**Zmpste24, CAAX prenyl protease 1 homolog, Mus musculus (entries 1 to 178 of 357)**

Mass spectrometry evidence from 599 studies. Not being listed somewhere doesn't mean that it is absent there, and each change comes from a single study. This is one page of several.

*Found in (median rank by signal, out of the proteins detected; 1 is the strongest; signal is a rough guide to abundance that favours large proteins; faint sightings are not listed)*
bone marrow neutrophils  no. 380 of 4000 (3 studies, 310 to 620)
back skin dermis  no. 290 of 1900 (1 study)
spinal cord stem cell cultures  no. 490 of 4900 (1 study)
tenocytes  no. 570 of 6200 (1 study)
brain endothelial cells  no. 520 of 4300 (5 studies, 420 to 1100)
Hoxb8-derived neutrophils  no. 530 of 3900 (1 study)
MIN6 cells  no. 700 of 5600 (2 studies, 680 to 720)
calvarial osteoblasts  no. 660 of 4800 (1 study)
lung neutrophils  no. 630 of 4000 (2 studies, 320 to 930)
8-cell embryo  no. 640 of 3900 (2 studies, 240 to 1000)
IMG microglial cells  no. 910 of 7700 (2 studies, 780 to 1000)
blastocyst  no. 720 of 4200 (5 studies, 500 to 2200)
blood myeloid cells  no. 880 of 6000 (1 study)
calvaria  no. 780 of 4600 (1 study)
ear dermis  no. 540 of 2000 (1 study)
liver-recruited macrophages  no. 850 of 4600 (1 study)
lymph node fibroblastic reticular cells  no. 660 of 2800 (1 study)
pulmonary artery smooth muscle cells  no. 600 of 2200 (1 study)
gastric epithelial cells  no. 890 of 4400 (1 study)
forebrain  no. 1200 of 7600 (1 study)
Y1 cells  no. 790 of 3400 (1 study)
kidney glomerulus  no. 1300 of 8800 (1 study)
cortical astrocytes  no. 1100 of 6500 (1 study)
lung fibroblasts  no. 1200 of 7100 (1 study)
bone marrow-derived dendritic cells (Mus musculus with Murine coronavirus)  no. 720 of 2600 (1 study)
pancreatic islets  no. 1100 of 5700 (6 studies, 680 to 1400)
fibroblasts  no. 1100 of 6400 (2 studies, 1100 to 1200)
B16-F10 cells  no. 1200 of 7400 (1 study)
cortical thymic epithelial cells  no. 800 of 2900 (1 study)
MEF cells  no. 1100 of 5100 (1 study)
morula  no. 740 of 2400 (4 studies, 690 to 890)
spleen B cells  no. 1200 of 5900 (2 studies)
spinal cord macrophages  no. 1400 of 8400 (1 study)
pericytes  no. 1100 of 5000 (1 study)
cultured microglia  no. 1300 of 7000 (1 study)
Hepa 1-6 cells  no. 1200 of 6100 (2 studies, 1200 to 1300)
hematopoietic progenitor cells  no. 1300 of 6600 (1 study)
bone marrow-derived dendritic cells  no. 880 of 2900 (2 studies, 740 to 1000)
NIH-3T3 cells  no. 1100 of 4900 (7 studies, 620 to 3800)
extensor digitorum longus muscle  no. 970 of 3400 (2 studies, 820 to 1100)
Ba/F3 cells  no. 1200 of 4900 (3 studies, 1100 to 1600)
immortalized bone marrow-derived macrophages  no. 1300 of 5700 (2 studies, 730 to 1900)
synovial fluid  no. 760 of 2000 (1 study)
CD4+ T cells  no. 1500 of 7100 (7 studies, 1300 to 3900)
hepatocytes  no. 1200 of 4900 (4 studies, 800 to 1900)
superior mesenteric artery  no. 860 of 2400 (1 study)
monocytic MDSCs  no. 760 of 1900 (1 study)
MutuDC cells  no. 1400 of 6400 (1 study)
KP-1 cells  no. 1100 of 3600 (1 study)
hepatoma cells  no. 1700 of 8600 (1 study)
γδT17 cells  no. 1400 of 6100 (1 study)
dorsal root ganglion  no. 1600 of 7900 (3 studies, 570 to 2600)
colon epithelium (Mus musculus with Citrobacter rodentium)  no. 1400 of 6300 (1 study)
lymph node T cells  no. 1500 of 7000 (1 study)
forearm bone  no. 1500 of 6400 (1 study)
MH22a cells  no. 1500 of 6300 (1 study)
bone marrow  no. 1200 of 4400 (4 studies, 880 to 2200)
lineage-negative bone marrow cells  no. 1200 of 4000 (1 study)
macrophages  no. 1400 of 5500 (2 studies, 960 to 1800)
skeletal muscle fibers  no. 800 of 1800 (1 study)
Pfa1 cells  no. 1200 of 4100 (1 study)
sperm  no. 1200 of 4200 (3 studies, 970 to 1500)
hippocampal neurons  no. 1600 of 7300 (2 studies, 1600 to 1700)
granulosa cells  no. 1100 of 3200 (1 study)
C2C12 cells  no. 1500 of 6100 (2 studies, 1200 to 1800)
KPK cells  no. 1200 of 3700 (1 study)
N9 microglia  no. 1500 of 6300 (1 study)
Neuro-2a cells  no. 1700 of 7200 (2 studies, 930 to 2400)
Hoxb8-FL cells  no. 1000 of 2600 (1 study)
pelvis  no. 1500 of 6100 (1 study)
liver sinusoidal endothelial cells  no. 1600 of 6500 (1 study)
cardiomyocytes  no. 1500 of 5800 (2 studies, 1200 to 1700)
CD8+ T cells  no. 1600 of 6600 (13 studies, middle half 1400 to 2000)
glomerular endothelial cells  no. 1300 of 4000 (1 study)
thoracic aorta  no. 1800 of 7900 (1 study)
neural stem cells  no. 1300 of 4000 (3 studies, 1100 to 2800)
GT1-7 cells  no. 1200 of 3700 (1 study)
embryonic fibroblasts  no. 1400 of 4800 (24 studies, middle half 1100 to 1900)
kidney tubules  no. 1600 of 6100 (2 studies, 1500 to 1600)
gonadal white adipocytes  no. 1800 of 7600 (1 study)
quadriceps muscle  no. 1300 of 4000 (3 studies, 1100 to 1800)
natural killer cells  no. 1400 of 4600 (2 studies, 1300 to 1400)
bEnd.3 cells  no. 1500 of 5300 (2 studies)
Hoxb8-derived macrophages  no. 1500 of 5100 (2 studies, 1400 to 1600)
skin fibroblasts  no. 1500 of 5400 (1 study)
tendon  no. 1200 of 3600 (1 study)
MPC3 cells  no. 1000 of 2500 (1 study)
splenic red pulp macrophages  no. 1700 of 6400 (1 study)
C2C12 myotubes  no. 1300 of 3800 (3 studies, 1200 to 1500)
thymus  no. 1900 of 7800 (3 studies, 950 to 2500)
osteoclasts  no. 1200 of 3400 (1 study)
leukemia stem cells  no. 1600 of 6100 (2 studies, 1100 to 2200)
peritoneal mast cells  no. 1500 of 4700 (1 study)
paw skin  no. 1800 of 6900 (2 studies, 1600 to 2000)
kidney  no. 1500 of 5100 (25 studies, middle half 1200 to 2200)
B16 cells  no. 1600 of 5600 (1 study)
visceral adipose tissue  no. 2000 of 8700 (1 study)
spinal cord neural stem cells  no. 1600 of 5400 (1 study)
marginal zone B cells  no. 1500 of 4900 (1 study)
splenic marginal zone B cells  no. 1500 of 4900 (1 study)
mesangial cells  no. 1300 of 3500 (1 study)
skin  no. 1600 of 5400 (2 studies, 1500 to 1700)
LLC cells  no. 1600 of 5500 (1 study)
aorta  no. 1400 of 4400 (3 studies, 1200 to 2300)
LM3 cells  no. 1600 of 5800 (1 study)
lung  no. 1500 of 5000 (19 studies, middle half 1100 to 1800)
E0771 cells  no. 1700 of 6000 (1 study)
nucleus pulposus  no. 1400 of 4300 (1 study)
cancer-associated fibroblasts  no. 1600 of 5500 (1 study)
bone marrow-derived macrophages  no. 1500 of 4300 (12 studies, middle half 1100 to 1700)
pancreas  no. 1900 of 7000 (3 studies, 1400 to 1900)
muscle  no. 1300 of 3500 (2 studies, 890 to 1800)
flexor digitorum brevis muscle  no. 920 of 1700 (1 study)
submandibular gland  no. 1400 of 3900 (1 study)
naive CD8+ T cells  no. 1600 of 4700 (2 studies, 1300 to 1800)
T cells  no. 1800 of 6100 (3 studies, 1700 to 1800)
AML cells  no. 1700 of 5600 (1 study)
Th17 cells  no. 1500 of 4600 (2 studies, 1200 to 1900)
spleen  no. 1900 of 6600 (11 studies, middle half 1200 to 2200)
ovary  no. 1900 of 6900 (2 studies, 1800 to 2100)
peritoneal macrophages  no. 1900 of 6800 (1 study)
femur  no. 1800 of 6200 (1 study)
microglia  no. 1700 of 5600 (10 studies, middle half 1300 to 2100)
B cells  no. 1800 of 6000 (3 studies, 940 to 2400)
glomerulus  no. 1700 of 5100 (4 studies, 590 to 3000)
liver  no. 1700 of 5100 (80 studies, middle half 1300 to 2100)
reprogrammed hepatocytes  no. 1500 of 3800 (1 study)
preosteoclasts  no. 1800 of 5600 (1 study)
heart left ventricle  no. 1600 of 4600 (4 studies, 1300 to 2700)
Th2 cells  no. 2000 of 7200 (2 studies, 1700 to 2400)
RAW264.7 cells  no. 1700 of 5300 (3 studies, 1300 to 2100)
cytotoxic T cells  no. 1900 of 6600 (5 studies, 1900 to 2100)
intestinal organoids  no. 1700 of 5300 (2 studies, 1500 to 2000)
BV-2 cells  no. 1900 of 6200 (3 studies, 850 to 2100)
3T3-L1 adipocytes  no. 1300 of 3000 (1 study)
bone marrow-derived macrophages (Mus musculus with Mycobacterium avium)  no. 1100 of 2100 (1 study)
bone marrow pro/pre-B cells  no. 1600 of 4200 (1 study)
circle of Willis  no. 1500 of 4000 (1 study)
AML12 cells  no. 1600 of 4100 (3 studies, 1400 to 2100)
subcutaneous adipose tissue  no. 2300 of 8700 (1 study)
lung tumor-derived cells  no. 1100 of 1800 (1 study)
activated B cells  no. 2200 of 7800 (2 studies, 1800 to 2600)
epididymal white adipose tissue  no. 1900 of 5500 (4 studies, 790 to 2600)
embryo  no. 1900 of 5700 (1 study)
CLU177 cells  no. 1600 of 4100 (1 study)
gastrocnemius muscle  no. 1600 of 3800 (4 studies, 1100 to 2100)
mixed forebrain culture  no. 1500 of 3300 (1 study)
colon (Mus musculus with Citrobacter rodentium)  no. 1800 of 4700 (1 study)
colon epithelial cells  no. 1800 of 4700 (5 studies, 1200 to 2200)
cortico-hippocampal neurons  no. 1600 of 3800 (1 study)
T-cell blasts  no. 1700 of 4100 (1 study)
J774A.1 cells  no. 2000 of 5900 (1 study)
NSC-34 cells  no. 2100 of 6300 (1 study)
adipose tissue  no. 2100 of 6500 (1 study)
sublingual gland  no. 1600 of 3900 (1 study)
bone marrow monocytes  no. 1700 of 4100 (1 study)
alveolar macrophages  no. 1700 of 4000 (1 study)
peritoneal exudate cells  no. 1800 of 4700 (1 study)
jejunum  no. 2300 of 7600 (2 studies, 980 to 3700)
stomach  no. 2400 of 7700 (3 studies, 1900 to 3100)
liver endothelial cells  no. 1700 of 4100 (1 study)
sciatic nerve  no. 2200 of 6700 (4 studies, 1400 to 2400)
intestinal epithelial cells  no. 2300 of 7300 (1 study)
podocytes  no. 2000 of 5500 (2 studies, 960 to 3100)
muscle stem cells  no. 2100 of 5900 (2 studies, 1300 to 2900)
astrocytes  no. 2300 of 6800 (2 studies, 1600 to 2900)
forebrain excitatory neurons  no. 1900 of 4700 (1 study)
prostate  no. 1600 of 3100 (2 studies, 1300 to 1800)
kidney (Mus musculus with Mouse kidney parvovirus)  no. 1300 of 2100 (1 study)
glomeruli  no. 2800 of 9700 (1 study)
diaphragm  no. 2200 of 6100 (1 study)
cortical GFP-negative cells  no. 1900 of 4700 (1 study)
aortic arch  no. 1200 of 1700 (1 study)
colon  no. 1700 of 3700 (10 studies, middle half 1600 to 2500)
cardiac endothelial cells  no. 1300 of 2100 (1 study)
NCU10K cells  no. 1700 of 3600 (1 study)
ileum  no. 2300 of 6100 (1 study)
proximal colon  no. 2200 of 5900 (1 study)